## Felis catus SEC22B Vesicle-trafficking protein SEC22b

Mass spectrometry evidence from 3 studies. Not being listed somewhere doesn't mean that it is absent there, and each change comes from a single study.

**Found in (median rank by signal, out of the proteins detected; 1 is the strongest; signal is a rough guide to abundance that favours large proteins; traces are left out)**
- oocytes — rank 340 of 3200 (1 study)
- connective tissue — rank 580 of 1800 (1 study)
- renal cortex — rank 900 of 2600 (1 study)
- renal medulla — rank 940 of 2400 (1 study)
- skeletal muscle — rank 1300 of 2100 (1 study)